Bacillus subtilis nfrA2, FMN reductase [NAD(P)H]

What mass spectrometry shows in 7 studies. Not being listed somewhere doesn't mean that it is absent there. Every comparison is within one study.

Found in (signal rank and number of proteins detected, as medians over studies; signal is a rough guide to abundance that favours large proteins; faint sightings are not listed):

spores — no. 330 of 1300 (1 study)
spores and germinating cells — no. 470 of 1500 (1 study)
pellicle biofilm — no. 950 of 2500 (1 study)
cultured cells — no. 860 of 1800 (4 studies, 660 to 1300)

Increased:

Bacillus subtilis PY79 wild-type cells; 3% ethanol (60 min) vs untreated: 1.5-fold (n=3)
Bacillus subtilis PY79 cells with clean deletion of rsbRA-rsbS and all other stressosome components; 3% ethanol (60 min) vs untreated, in stressosome deletion strain: 1.7-fold (n=3)
Bacillus subtilis PY79 cells with stop codons in rsbRA and rsbS and deletion of other stressosome components; 3% ethanol (60 min) vs untreated, in rsbRA/rsbS stop-codon strain: 1.6-fold (n=3)
Bacillus subtilis cultures grown in LB medium at 37 °C; 15 min at 54 °C vs before heat shock, wild type: 2.4-fold (n=3)

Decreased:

Bacillus subtilis 168 cells grown in LB; ymcA deletion vs wild type, late exponential phase: 1.8-fold (n=4)